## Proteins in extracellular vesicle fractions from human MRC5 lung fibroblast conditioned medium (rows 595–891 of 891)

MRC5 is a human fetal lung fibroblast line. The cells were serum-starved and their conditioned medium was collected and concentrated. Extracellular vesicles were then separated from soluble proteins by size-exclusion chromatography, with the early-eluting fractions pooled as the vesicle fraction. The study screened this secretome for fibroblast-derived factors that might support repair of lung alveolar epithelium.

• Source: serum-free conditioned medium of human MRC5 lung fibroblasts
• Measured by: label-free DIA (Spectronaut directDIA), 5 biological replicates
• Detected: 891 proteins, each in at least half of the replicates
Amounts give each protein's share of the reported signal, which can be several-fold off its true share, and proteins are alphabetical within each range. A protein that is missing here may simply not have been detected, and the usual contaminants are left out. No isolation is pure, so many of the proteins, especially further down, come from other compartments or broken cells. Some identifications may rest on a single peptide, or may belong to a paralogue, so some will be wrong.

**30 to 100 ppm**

| Symbol | Accession | Known location |
| --- | --- | --- |
| ACTR2 | P61160 | cytoplasm and cytoskeleton |
| ADAMTS13 | Q76LX8 | secreted |
| ALCAM | Q13740 | cell membrane and cell projection |
| ANXA4 | P09525 | zymogen granule membrane |
| ANXA7 | P20073 |  |
| AP1B1 | Q10567 | Golgi and cytoplasmic vesicle |
| AP2A1 | O95782 | cell membrane and membrane |
| APEH | P13798 | cytoplasm |
| APRT | P07741 | cytoplasm |
| ARCN1 | P48444 | cytoplasm and Golgi |
| ARPC1A | Q92747 | cytoplasm and cytoskeleton |
| ATIC | P31939 | cytoplasm and cytosol |
| ATL3 | Q6DD88 | endoplasmic reticulum |
| ATP2B1 | P20020 | cell membrane and basolateral cell membrane |
| ATRN | O75882 | cell membrane and secreted |
| B4GALT1 | P15291 | Golgi and cell membrane |
| B4GAT1 | O43505 | Golgi |
| BCAM | P50895 | cell membrane |
| BDKRB2 | P30411 | cell membrane |
| CACYBP | Q9HB71 | nucleus and cytoplasm |
| CANX | P27824 | endoplasmic reticulum and mitochondrion |
| CAPN2 | P17655 | cytoplasm and cell membrane |
| CCT6A | P40227 | cytoplasm |
| CCT7 | Q99832 | cytoplasm |
| CD55 | P08174 | cell membrane and secreted |
| CHMP1B | Q7LBR1 | cytoplasm and cytosol |
| CHMP2A | O43633 | late endosome membrane and nucleus |
| CHRM2 | P08172 | cell membrane and postsynaptic cell membrane |
| CLEC11A | Q9Y240 | cytoplasm and secreted |
| COPB1 | P53618 | cytoplasm and Golgi |
| COPB2 | P35606 | cytoplasm and cytosol |
| COPG1 | Q9Y678 | cytoplasm and Golgi |
| CORO1C | Q9ULV4 | cell membrane and cell projection |
| CPNE1 | Q99829 | nucleus and cytoplasm |
| CSE1L | P55060 | cytoplasm and nucleus |
| CSF1 | P09603 | cell membrane and secreted |
| CTNNB1 | P35222 | cytoplasm and nucleus |
| DCHS1 | Q96JQ0 | cell membrane |
| DDAH2 | O95865 | cytoplasm and mitochondrion |
| DDX42 | Q86XP3 | cytoplasm and nucleus |
| DIP2B | Q9P265 | cell projection and dendrite |
| DLD | P09622 | mitochondrion and nucleus |
| EEF1A2 | Q05639 | endoplasmic reticulum |
| EEF1B2 | P24534 |  |
| EIF3B | P55884 | cytoplasm and stress granule |
| EIF3E | P60228 | cytoplasm and nucleus |
| EIF4A1 | P60842 | cytoplasm and perinuclear region |
| EIF4A3 | P38919 | nucleus and cytoplasm |
| EPHA2 | P29317 | cell membrane and cell projection |
| EPHB2 | P29323 | cell membrane and cell projection |
| EPRS1 | P07814 | cytoplasm and cytosol |
| ETFA | P13804 | mitochondrion |
| EZR | P15311 | apical cell membrane and cell projection |
| FBLN2 | P98095 | secreted and extracellular space |
| FBN1 | P35555 | secreted and extracellular space |
| FBN2 | P35556 | secreted and extracellular space |
| FERMT2 | Q96AC1 | cytoplasm and cell cortex |
| FKBP4 | Q02790 | cytoplasm and cytosol |
| FUBP1 | Q96AE4 | nucleus |
| GABARAPL1 | Q9H0R8 | cytoplasmic vesicle and autophagosome |
| GALNT5 | Q7Z7M9 | Golgi |
| GARS1 | P41250 | cytoplasm and cell projection |
| GCN1 | Q92616 | cytoplasm |
| GLG1 | Q92896 | Golgi and cytoplasm |
| GNG5 | P63218 | cell membrane |
| GPI | P06744 | cytoplasm and secreted |
| GSTO1 | P78417 | cytoplasm and cytosol |
| H1-4 | P10412 | nucleus and chromosome |
| H1-5 | P16401 | nucleus and chromosome |
| HEXA | P06865 | lysosome |
| HNRNPA1 | P09651 | nucleus and cytoplasm |
| HNRNPH3 | P31942 | nucleus |
| HNRNPL | P14866 | nucleus and nucleoplasm |
| HNRNPU | Q00839 | nucleus and chromosome |
| IFITM1/IFITM3/IFITM2 | P13164 | cell membrane and lysosome |
| ILF3 | Q12906 | nucleus and nucleolus |
| ILK | Q13418 | cell junction and focal adhesion |
| KIF5B | P33176 | cytoplasm and cytoskeleton |
| LANCL1 | O43813 | cytoplasm and cell membrane |
| LAP3 | P28838 | cytoplasm |
| LASP1 | Q14847 | cytoplasm and cell cortex |
| LTBP3 | Q9NS15 | secreted and extracellular space |
| MAP4 | P27816 | cytoplasm and cytoskeleton |
| MAPRE1 | Q15691 | cytoplasm and cytoskeleton |
| MARS1 | P56192 | cytoplasm and cytosol |
| MASP1 | P48740 | secreted |
| MCM2 | P49736 | nucleus and chromosome |
| MRC2 | Q9UBG0 | membrane |
| MT2A | P02795 |  |
| MVP | Q14764 | cytoplasm and nucleus |
| MXRA8 | Q9BRK3 | cell membrane and cell junction |
| MYL6 | P60660 |  |
| MYOF | Q9NZM1 | cell membrane and nucleus |
| NCCRP1 | Q6ZVX7 | cytoplasm |
| NCL | P19338 | nucleus and nucleolus |
| NECTIN2 | Q92692 | cell membrane |
| NEDD4L | Q96PU5 | cytoplasm and Golgi |
| NEO1 | Q92859 | cell membrane |
| NIBAN2 | Q96TA1 | cytoplasm and cytosol |
| NME2 | P22392 | cytoplasm and cell projection |
| NPEPPS | P55786 | cytoplasm and cytosol |
| NPM1 | P06748 | nucleus and nucleolus |
| NPM3 | O75607 | nucleus and nucleolus |
| NPTN | Q9Y639 | cell membrane and postsynaptic density |
| OGN | P20774 | secreted and extracellular space |
| OLA1 | Q9NTK5 | cytoplasm and nucleus |
| P3H1 | Q32P28 | endoplasmic reticulum and secreted |
| PAFAH1B1 | P43034 | cytoplasm and cytoskeleton |
| PARK7 | Q99497 | cell membrane and cytoplasm |
| PCNA | P12004 | nucleus |
| PDGFC | Q9NRA1 | cytoplasm and cytosol |
| PELP1 | Q8IZL8 | nucleus and nucleolus |
| PEPD | P12955 |  |
| PFKP | Q01813 | cytoplasm |
| PGD | P52209 | cytoplasm |
| PGM1 | P36871 | cytoplasm |
| PGM3 | O95394 |  |
| PGRMC2 | O15173 | membrane and nucleus |
| PHB2 | Q99623 | mitochondrion and cytoplasm |
| PHGDH | O43175 |  |
| PLAA | Q9Y263 | nucleus and cytoplasm |
| PODN | Q7Z5L7 | secreted and extracellular space |
| PPP2R1A | P30153 | cytoplasm and nucleus |
| PRMT1 | Q99873 | nucleus and nucleoplasm |
| PRSS23 | O95084 | secreted |
| PSMA6 | P60900 | cytoplasm and nucleus |
| PSMB4 | P28070 | cytoplasm and nucleus |
| PSMB5 | P28074 | cytoplasm and nucleus |
| PSMC1 | P62191 | cytoplasm and nucleus |
| PSMC3 | P17980 | cytoplasm and nucleus |
| PSMC4 | P43686 | cytoplasm and nucleus |
| PSMD14 | O00487 |  |
| QARS1 | P47897 | cytoplasm and cytosol |
| QDPR | P09417 |  |
| RAB1B | Q9H0U4 | cytoplasm and membrane |
| RAB21 | Q9UL25 | endoplasmic reticulum and Golgi |
| RAB35 | Q15286 | cell membrane and membrane |
| RAB5A | P20339 | cell membrane and early endosome membrane |
| RARRES1 | P49788 | membrane and secreted |
| RFC5 | P40937 | nucleus |
| RFTN1 | Q14699 | cell membrane and cytoplasm |
| RPL10A | P62906 | cytoplasm |
| RPL12 | P30050 | cytoplasm |
| RPL13 | P26373 | cytoplasm |
| RPL27 | P61353 | cytoplasm and cytosol |
| RPL29 | P47914 | cytoplasm |
| RPL5 | P46777 | cytoplasm and nucleus |
| RPL6 | Q02878 | cytoplasm and cytosol |
| RPS20 | P60866 | cytoplasm |
| RPS5 | P46782 | cytoplasm and nucleus |
| RPS9 | P46781 | cytoplasm and nucleus |
| RUVBL2 | Q9Y230 | nucleus and nucleoplasm |
| S100A14 | Q9HCY8 | cytoplasm |
| S100A9 | P06702 | secreted and cytoplasm |
| SARS1 | P49591 | cytoplasm and nucleus |
| SDC2 | P34741 | membrane |
| SEC23A | Q15436 | cytoplasmic vesicle and copii-coated vesicle membrane |
| SF3B1 | O75533 | nucleus |
| SH3GL1 | Q99961 | cytoplasm and early endosome membrane |
| SLC35B2 | Q8TB61 | Golgi |
| SLC35F6 | Q8N357 | mitochondrion and lysosome |
| SLC38A2 | Q96QD8 | cell membrane |
| SLC7A1 | P30825 | cell membrane |
| SMS | P52788 |  |
| SNRPD3 | P62318 | cytoplasm and cytosol |
| SRI | P30626 | cytoplasm and sarcoplasmic reticulum membrane |
| SRSF2 | Q01130 | nucleus and nucleoplasm |
| SSB | P05455 | nucleus |
| STIP1 | P31948 | cytoplasm and nucleus |
| TFG | Q92734 | endoplasmic reticulum |
| TGM2 | P21980 | cytoplasm and cytosol |
| TGOLN2 | O43493 | cell membrane and Golgi |
| THBS4 | P35443 | endoplasmic reticulum and sarcoplasmic reticulum |
| TK2 | O00142 | mitochondrion |
| TM9SF4 | Q92544 | membrane and Golgi |
| TMEM47 | Q9BQJ4 | membrane and cell junction |
| TNPO1 | Q92973 | cytoplasm and nucleus |
| TOMM70 | O94826 | mitochondrion |
| TPR | P12270 | nucleus and nuclear pore complex |
| TUBB3 | Q13509 | cytoplasm and cytoskeleton |
| UBA2 | Q9UBT2 | cytoplasm and nucleus |
| USP5 | P45974 | cytoplasm and stress granule |
| VAT1 | Q99536 | cytoplasm and mitochondrion |
| VDAC2 | P45880 | mitochondrion and membrane |
| VPS35 | Q96QK1 | cytoplasm and membrane |
| VWA1 | Q6PCB0 | secreted and extracellular space |
| YBX1 | P67809 | cytoplasm and nucleus |
| YWHAH | Q04917 |  |
| ZYX | Q15942 | cytoplasm and cytoskeleton |

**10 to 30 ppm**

| Symbol | Accession | Known location |
| --- | --- | --- |
| ACADVL | P49748 | mitochondrion |
| ADRM1 | Q16186 | cytoplasm and nucleus |
| AOC3 | Q16853 | cell membrane |
| BMP1 | P13497 | Golgi and secreted |
| BMPER | Q8N8U9 | secreted |
| BUB3 | O43684 | nucleus and chromosome |
| CAD | P27708 | cytoplasm and nucleus |
| CALD1 | Q05682 | cytoplasm and cytoskeleton |
| CAND1 | Q86VP6 | cytoplasm and nucleus |
| CBS | P35520 | cytoplasm and nucleus |
| CCDC80 | Q76M96 | secreted and extracellular space |
| CDCP1 | Q9H5V8 | cell membrane and secreted |
| CHD4 | Q14839 | nucleus and cytoplasm |
| CTNNA1 | P35221 | cytoplasm and cytoskeleton |
| CTNND1 | O60716 | cell junction and adherens junction |
| CYFIP1 | Q7L576 | cytoplasm and perinuclear region |
| DDX17 | Q92841 | nucleus and nucleolus |
| DECR1 | Q16698 | mitochondrion |
| DNM2 | P50570 | cytoplasm and cytoskeleton |
| DPP3 | Q9NY33 | cytoplasm and cytosol |
| DTX4 | Q9Y2E6 | cytoplasm |
| EDNRA | P25101 | cell membrane |
| EIF2S3 | P41091 | cytoplasm and cytosol |
| EIF3A | Q14152 | cytoplasm |
| EIF3I | Q13347 | cytoplasm |
| ENG | P17813 | cell membrane |
| EPHX1 | P07099 | microsome membrane and endoplasmic reticulum |
| FAM53C | Q9NYF3 |  |
| FGL2 | Q14314 | secreted |
| GAA | P10253 | lysosome |
| GNB4 | Q9HAV0 |  |
| GUSB | P08236 | lysosome |
| H1-2 | P16403 | nucleus and chromosome |
| HAL | P42357 |  |
| HNRNPH1 | P31943 | nucleus and nucleoplasm |
| HSPA4 | P34932 | cytoplasm |
| HSPA9 | P38646 | mitochondrion and nucleus |
| ILF2 | Q12905 | nucleus and nucleolus |
| IMPDH2 | P12268 | cytoplasm and nucleus |
| KPNA3 | O00505 | cytoplasm and nucleus |
| LMAN2 | Q12907 | endoplasmic reticulum and Golgi |
| LNPK | Q9C0E8 | endoplasmic reticulum |
| MAN1A1 | P33908 | Golgi |
| MANBA | O00462 | lysosome |
| ME2 | P23368 | mitochondrion |
| MYLK | Q15746 | cytoplasm and cell projection |
| NAA15 | Q9BXJ9 | cytoplasm and nucleus |
| NDUFS3 | O75489 | mitochondrion |
| NONO | Q15233 | nucleus and nucleolus |
| NOTCH3 | Q9UM47 | cell membrane and nucleus |
| PCDHGC3 | Q9UN70 | cell membrane |
| PDIA4 | P13667 | endoplasmic reticulum and melanosome |
| PEF1 | Q9UBV8 | cytoplasm and endoplasmic reticulum |
| PFKL | P17858 | cytoplasm |
| PGRMC1 | O00264 | microsome membrane and smooth endoplasmic reticulum membrane |
| PLSCR1 | O15162 | cell membrane and nucleus |
| PPA1 | Q15181 | cytoplasm |
| PPP2R2A | P63151 |  |
| PSAP | P07602 | lysosome and secreted |
| PSMB3 | P49720 | cytoplasm and nucleus |
| PSMD3 | O43242 |  |
| PSME2 | Q9UL46 |  |
| RAB1A | P62820 | Golgi and endoplasmic reticulum |
| RARS1 | P54136 | cytoplasm and cytosol |
| RHOA | P61586 | cell membrane and cytoplasm |
| RNH1 | P13489 | cytoplasm and nucleus |
| RPL10 | P27635 | cytoplasm |
| RPL18 | Q07020 | cytoplasm and cytosol |
| RPL36 | Q9Y3U8 | cytoplasm and cytosol |
| RPL36A | P83881 | cytoplasm |
| RPS23 | P62266 | cytoplasm and cytosol |
| RTCB | Q9Y3I0 | nucleus and cytoplasm |
| RUVBL1 | Q9Y265 | nucleus and nucleoplasm |
| S100A16 | Q96FQ6 | nucleus and nucleolus |
| SEC13 | P55735 | cytoplasmic vesicle and copii-coated vesicle membrane |
| SERPINB8 | P50452 | cytoplasm |
| SF3B3 | Q15393 | nucleus |
| SFRP1 | Q8N474 | secreted |
| SLC16A7 | O60669 | cell membrane and basolateral cell membrane |
| SLC44A1 | Q8WWI5 | cell membrane and mitochondrion |
| SLC4A7 | Q9Y6M7 | basolateral cell membrane and apical cell membrane |
| SRSF11 | Q05519 | nucleus |
| ST13 | P50502 | cytoplasm |
| TFPI2 | P48307 | secreted |
| TPM3 | P06753 | cytoplasm and cytoskeleton |
| TPP1 | O14773 | lysosome and melanosome |
| TPP2 | P29144 | cytoplasm and nucleus |
| TPT1 | P13693 | cytoplasm |
| TXNRD2 | Q9NNW7 | mitochondrion |
| UAP1 | Q16222 | cytoplasm and cytosol |
| USO1 | O60763 | cytoplasm and cytosol |
| VARS1 | P26640 |  |
| YIPF6 | Q96EC8 | Golgi |

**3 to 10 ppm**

| Gene | Protein id | Known location |
| --- | --- | --- |
| ADSL | P30566 |  |
| DAZAP1 | Q96EP5 | cytoplasm and nucleus |
| DYNC1I2 | Q13409 | cytoplasm and cytoskeleton |
| GFUS | Q13630 |  |
| IARS2 | Q9NSE4 | mitochondrion |
| KTN1 | Q86UP2 | endoplasmic reticulum |
| MATR3 | P43243 | nucleus |
| MEGF8 | Q7Z7M0 | membrane |
| PDHA1 | P08559 | mitochondrion |
| PDIA6 | Q15084 | endoplasmic reticulum and cell membrane |
| PVR | P15151 | cell membrane and secreted |
| RANBP1 | P43487 |  |
| STAT3 | P40763 | cytoplasm and nucleus |
| TXNDC5 | Q8NBS9 | endoplasmic reticulum |
| VASN | Q6EMK4 | membrane and secreted |